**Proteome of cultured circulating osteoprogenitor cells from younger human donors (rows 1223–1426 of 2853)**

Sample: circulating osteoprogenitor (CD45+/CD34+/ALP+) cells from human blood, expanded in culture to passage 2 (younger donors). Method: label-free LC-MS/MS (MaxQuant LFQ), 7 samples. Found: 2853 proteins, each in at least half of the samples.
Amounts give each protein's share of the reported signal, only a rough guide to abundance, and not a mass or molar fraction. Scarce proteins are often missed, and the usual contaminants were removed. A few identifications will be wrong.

THUMPD1 (THUMP domain-containing protein 1): 82 ppm; CRLF3 (Cytokine receptor-like factor 3): 82 ppm; PSMD10 (26S proteasome non-ATPase regulatory subunit 10): 82 ppm; TTC1 (Tetratricopeptide repeat protein 1): 82 ppm; KIF5B (Kinesin-1 heavy chain): 82 ppm; XPNPEP1 (Xaa-Pro aminopeptidase 1): 82 ppm; PDHA1 (Pyruvate dehydrogenase E1 component subunit alpha, somatic form, mitochondrial): 82 ppm; CSK (Tyrosine-protein kinase CSK): 81 ppm; AIMP2 (Aminoacyl tRNA synthase complex-interacting multifunctional protein 2): 81 ppm; ELMO2 (Engulfment and cell motility protein 2): 81 ppm; SLC16A3 (Monocarboxylate transporter 4): 81 ppm; OXSR1 (Serine/threonine-protein kinase OSR1): 81 ppm; EIF3D (Eukaryotic translation initiation factor 3 subunit D): 81 ppm; SNAP23 (Synaptosomal-associated protein 23): 81 ppm; CNP (2',3'-cyclic-nucleotide 3'-phosphodiesterase): 81 ppm; RAB35 (Ras-related protein Rab-35): 81 ppm; CLINT1 (Clathrin interactor 1): 81 ppm; SF3B4 (Splicing factor 3B subunit 4): 81 ppm; FUBP3 (Far upstream element-binding protein 3): 80 ppm; SNRPD2 (Small nuclear ribonucleoprotein Sm D2): 80 ppm; SNX9 (Sorting nexin-9): 80 ppm; FN1 (Fibronectin): 80 ppm; HS1BP3 (HCLS1-binding protein 3): 80 ppm; LY86 (Lymphocyte antigen 86): 80 ppm; AP3B1 (AP-3 complex subunit beta-1): 80 ppm; MTDH (Protein LYRIC): 80 ppm; ACAP2 (Arf-GAP with coiled-coil, ANK repeat and PH domain-containing protein 2): 80 ppm; PTPN1 (Tyrosine-protein phosphatase non-receptor type 1): 80 ppm; NSUN2 (RNA cytosine C(5)-methyltransferase NSUN2): 79 ppm.
DHRS7 (Dehydrogenase/reductase SDR family member 7): 79 ppm; SHTN1 (Shootin-1): 79 ppm; SFXN3 (Sideroflexin-3): 79 ppm; MTCH2 (Mitochondrial carrier homolog 2): 79 ppm; PDCD10 (Programmed cell death protein 10): 79 ppm; CAB39 (Calcium-binding protein 39): 78 ppm; SDF2L1 (Stromal cell-derived factor 2-like protein 1): 78 ppm; MBNL1 (Muscleblind-like protein 1): 78 ppm; GPSM3 (G-protein-signaling modulator 3): 78 ppm; AP3D1 (AP-3 complex subunit delta-1): 78 ppm; RNF213 (E3 ubiquitin-protein ligase RNF213): 78 ppm; PABPC4 (Polyadenylate-binding protein 4): 78 ppm; PPP3R1 (Calcineurin subunit B type 1): 78 ppm; ADAM10 (Disintegrin and metalloproteinase domain-containing protein 10): 78 ppm; ACOX1 (Peroxisomal acyl-coenzyme A oxidase 1): 77 ppm; HDAC2 (Histone deacetylase 2): 77 ppm; SF3B6 (Splicing factor 3B subunit 6): 77 ppm; GMIP (GEM-interacting protein): 77 ppm; FSCN1 (Fascin): 77 ppm; BZW1 (eIF5-mimic protein 2): 77 ppm; COX7C (Cytochrome c oxidase subunit 7C, mitochondrial): 76 ppm; PSPC1 (Paraspeckle component 1): 76 ppm; RAB21 (Ras-related protein Rab-21): 76 ppm; RPS29 (Small ribosomal subunit protein uS14): 76 ppm; PRDX4 (Peroxiredoxin-4): 76 ppm; SULT1A3/SULT1A4 (Sulfotransferase 1A3): 76 ppm; IFI35 (Interferon-induced 35 kDa protein): 76 ppm; PBDC1 (Protein PBDC1): 76 ppm; RCN2 (Reticulocalbin-2): 76 ppm.
DNM1L (Dynamin-1-like protein): 76 ppm; RFTN1 (Raftlin): 75 ppm; IMPDH2 (Inosine-5'-monophosphate dehydrogenase 2): 75 ppm; MYO1G (Unconventional myosin-Ig): 75 ppm; SF1 (Splicing factor 1): 75 ppm; NAA15 (N-alpha-acetyltransferase 15, NatA auxiliary subunit): 75 ppm; MAPK14 (Mitogen-activated protein kinase 14): 75 ppm; ACO1 (Cytoplasmic aconitate hydratase): 75 ppm; HK2 (Hexokinase-2): 75 ppm; DNAJC8 (DnaJ homolog subfamily C member 8): 75 ppm; ARHGAP25 (Rho GTPase-activating protein 25): 75 ppm; DOCK2 (Dedicator of cytokinesis protein 2): 75 ppm; BOLA2 (BolA-like protein 2): 75 ppm; TRIM47 (E3 ubiquitin-protein ligase TRIM47): 75 ppm; ITGA5 (Integrin alpha-5): 74 ppm; CPNE3 (Copine-3): 74 ppm; SRSF9 (Serine/arginine-rich splicing factor 9): 74 ppm; PPM1F (Protein phosphatase 1F): 74 ppm; PPIF (Peptidyl-prolyl cis-trans isomerase F, mitochondrial): 74 ppm; MTAP (S-methyl-5'-thioadenosine phosphorylase): 74 ppm; FKBP3 (Peptidyl-prolyl cis-trans isomerase FKBP3): 74 ppm; EIF1AX (Eukaryotic translation initiation factor 1A, X-chromosomal): 73 ppm; GOLPH3 (Golgi phosphoprotein 3): 73 ppm; VBP1 (Prefoldin subunit 3): 73 ppm; SERPINB6 (Serpin B6): 73 ppm; APOBEC3C (DNA dC->dU-editing enzyme APOBEC-3C): 73 ppm; UCHL1 (Ubiquitin carboxyl-terminal hydrolase isozyme L1): 73 ppm; PRMT1 (Protein arginine N-methyltransferase 1): 73 ppm; ATP5MF (ATP synthase F(0) complex subunit f, mitochondrial): 73 ppm.
FKBP4 (Peptidyl-prolyl cis-trans isomerase FKBP4): 73 ppm; RPA3 (Replication protein A 14 kDa subunit): 73 ppm; PI4K2A (Phosphatidylinositol 4-kinase type 2-alpha): 73 ppm; NDUFS1 (NADH-ubiquinone oxidoreductase 75 kDa subunit, mitochondrial): 73 ppm; RAD23A (UV excision repair protein RAD23 homolog A): 73 ppm; CSDE1 (Cold shock domain-containing protein E1): 73 ppm; LRPAP1 (Alpha-2-macroglobulin receptor-associated protein): 73 ppm; SPCS2 (Signal peptidase complex subunit 2): 73 ppm; SDSL (Serine dehydratase-like): 73 ppm; CARD16 (Caspase recruitment domain-containing protein 16): 73 ppm; COMMD9 (COMM domain-containing protein 9): 73 ppm; RPL35 (Large ribosomal subunit protein uL29): 73 ppm; COMMD8 (COMM domain-containing protein 8): 73 ppm; PPCS (Phosphopantothenate--cysteine ligase): 72 ppm; FXR1 (RNA-binding protein FXR1): 72 ppm; PPP1R18 (Phostensin): 72 ppm; EIF5 (Eukaryotic translation initiation factor 5): 72 ppm; FCGRT (IgG receptor FcRn large subunit p51): 72 ppm; SF3B2 (Splicing factor 3B subunit 2): 72 ppm; TM9SF2 (Transmembrane 9 superfamily member 2): 72 ppm; PTGES2 (Prostaglandin E synthase 2): 72 ppm; RAB18 (Ras-related protein Rab-18): 72 ppm; VPS18 (Vacuolar protein sorting-associated protein 18 homolog): 72 ppm; TBCB (Tubulin-folding cofactor B): 72 ppm; TBCA (Tubulin-specific chaperone A): 72 ppm; NUDT5 (ADP-sugar pyrophosphatase): 72 ppm; SUMF2 (Inactive C-alpha-formylglycine-generating enzyme 2): 71 ppm; EIF5B (Eukaryotic translation initiation factor 5B): 71 ppm; CD40 (Tumor necrosis factor receptor superfamily member 5): 71 ppm.
MAT2B (Methionine adenosyltransferase 2 subunit beta): 71 ppm; AHSA1 (Activator of 90 kDa heat shock protein ATPase homolog 1): 71 ppm; EIF4E (Eukaryotic translation initiation factor 4E): 71 ppm; NFKB1 (Nuclear factor NF-kappa-B p105 subunit): 71 ppm; CRABP2 (Cellular retinoic acid-binding protein 2): 71 ppm; PITPNB (Phosphatidylinositol transfer protein beta isoform): 70 ppm; SAE1 (SUMO-activating enzyme subunit 1): 70 ppm; ITPA (Inosine triphosphate pyrophosphatase): 70 ppm; USP15 (Ubiquitin carboxyl-terminal hydrolase 15): 70 ppm; CNPY3 (Protein canopy homolog 3): 70 ppm; GRK2 (Beta-adrenergic receptor kinase 1): 70 ppm; TNFAIP8L2 (Tumor necrosis factor alpha-induced protein 8-like protein 2): 70 ppm; CPNE1 (Copine-1): 70 ppm; PPA1 (Inorganic pyrophosphatase): 70 ppm; PFAS (Phosphoribosylformylglycinamidine synthase): 70 ppm; ENO2 (Gamma-enolase): 70 ppm; FBL (rRNA 2'-O-methyltransferase fibrillarin): 70 ppm; MYO5A (Unconventional myosin-Va): 70 ppm; EIF3J (Eukaryotic translation initiation factor 3 subunit J): 70 ppm; PSMD12 (26S proteasome non-ATPase regulatory subunit 12): 69 ppm; RPL24 (Large ribosomal subunit protein eL24): 69 ppm; MTHFD2 (Bifunctional methylenetetrahydrofolate dehydrogenase/cyclohydrolase, mitochondrial): 69 ppm; STAT2 (Signal transducer and activator of transcription 2): 69 ppm; SRRT (Serrate RNA effector molecule homolog): 69 ppm; ACP2 (Lysosomal acid phosphatase): 69 ppm; PCYOX1 (Prenylcysteine oxidase 1): 69 ppm; LSM8 (U6 snRNA-associated Sm-like protein LSm8): 69 ppm; PIR (Pirin): 69 ppm; ATP2A2 (Sarcoplasmic/endoplasmic reticulum calcium ATPase 2): 69 ppm.
ACP1 (Low molecular weight phosphotyrosine protein phosphatase): 69 ppm; RGS10 (Regulator of G-protein signaling 10): 69 ppm; TRA2A (Transformer-2 protein homolog alpha): 69 ppm; PURA (Transcriptional activator protein Pur-alpha): 69 ppm; P2RX7 (P2X purinoceptor 7): 68 ppm; BUB3 (Mitotic checkpoint protein BUB3): 68 ppm; PLXNC1 (Plexin-C1): 68 ppm; ARF5 (ADP-ribosylation factor 5): 68 ppm; VMA22 (Vacuolar ATPase assembly protein VMA22): 68 ppm; FDPS (Farnesyl pyrophosphate synthase): 68 ppm; PPP1R9B (Neurabin-2): 68 ppm; UBE2I (SUMO-conjugating enzyme UBC9): 68 ppm; TBXAS1 (Thromboxane-A synthase): 68 ppm; UAP1L1 (UDP-N-acetylhexosamine pyrophosphorylase-like protein 1): 68 ppm; SURF4 (Surfeit locus protein 4): 68 ppm; ANP32E (Acidic leucine-rich nuclear phosphoprotein 32 family member E): 68 ppm; SF3B1 (Splicing factor 3B subunit 1): 68 ppm; SNAPIN (SNARE-associated protein Snapin): 68 ppm; FDX1 (Adrenodoxin, mitochondrial): 68 ppm; CD63 (CD63 antigen): 68 ppm; RPS6KA3 (Ribosomal protein S6 kinase alpha-3): 68 ppm; SRP54 (Signal recognition particle subunit SRP54): 68 ppm; PNPO (Pyridoxine-5'-phosphate oxidase): 68 ppm; HVCN1 (Voltage-gated hydrogen channel 1): 67 ppm; PDXDC1 (Pyridoxal-dependent decarboxylase domain-containing protein 1): 67 ppm; FHOD1 (FH1/FH2 domain-containing protein 1): 67 ppm; PITHD1 (PITH domain-containing protein 1): 67 ppm; EIF3G (Eukaryotic translation initiation factor 3 subunit G): 67 ppm; SRC (Proto-oncogene tyrosine-protein kinase Src): 67 ppm.
CTBP1 (C-terminal-binding protein 1): 67 ppm; DOCK4 (Dedicator of cytokinesis protein 4): 67 ppm; ACADM (Medium-chain specific acyl-CoA dehydrogenase, mitochondrial): 67 ppm; SEC24B (Protein transport protein Sec24B): 67 ppm; PTPN12 (Tyrosine-protein phosphatase non-receptor type 12): 67 ppm; VPS13C (Intermembrane lipid transfer protein VPS13C): 67 ppm; PFKP (ATP-dependent 6-phosphofructokinase, platelet type): 67 ppm; PRRC1 (Protein PRRC1): 67 ppm; SKIC8 (Superkiller complex protein 8): 66 ppm; TM9SF3 (Transmembrane 9 superfamily member 3): 66 ppm; COMMD3 (COMM domain-containing protein 3): 66 ppm; GOT1 (Aspartate aminotransferase, cytoplasmic): 66 ppm; RAB13 (Ras-related protein Rab-13): 66 ppm; DERA (Deoxyribose-phosphate aldolase): 66 ppm; RBM47 (RNA-binding protein 47): 66 ppm; QKI (KH domain-containing RNA-binding protein QKI): 66 ppm; ARSB (Arylsulfatase B): 66 ppm; EVL (Ena/VASP-like protein): 66 ppm; SSR1 (Translocon-associated protein subunit alpha): 66 ppm; SARNP (SAP domain-containing ribonucleoprotein): 66 ppm; PIP4K2A (Phosphatidylinositol 5-phosphate 4-kinase type-2 alpha): 66 ppm; BPNT1 (3'(2'),5'-bisphosphate nucleotidase 1): 66 ppm; GSTM1 (Glutathione S-transferase Mu 1): 66 ppm; ECI1 (Enoyl-CoA delta isomerase 1, mitochondrial): 66 ppm; DDB1 (DNA damage-binding protein 1): 66 ppm; ABCE1 (ATP-binding cassette sub-family E member 1): 66 ppm; EMC2 (ER membrane protein complex subunit 2): 65 ppm; UCHL3 (Ubiquitin carboxyl-terminal hydrolase isozyme L3): 65 ppm; TPP2 (Tripeptidyl-peptidase 2): 65 ppm.
C11orf54 (Ester hydrolase C11orf54): 65 ppm.